## EIF4B Eukaryotic translation initiation factor 4B in Chlorocebus sabaeus

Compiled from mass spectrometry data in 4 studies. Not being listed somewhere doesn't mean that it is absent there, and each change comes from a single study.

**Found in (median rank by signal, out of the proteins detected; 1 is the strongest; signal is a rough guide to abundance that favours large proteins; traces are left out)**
- COS-7 cells	no. 570 of 7900 (1 study)
- Vero E6 cells	no. 540 of 5100 (2 studies, 290 to 780)
- Vero E6 cells (Chlorocebus sabaeus with Severe acute respiratory syndrome coronavirus 2)	no. 540 of 4400 (3 studies, 380 to 940)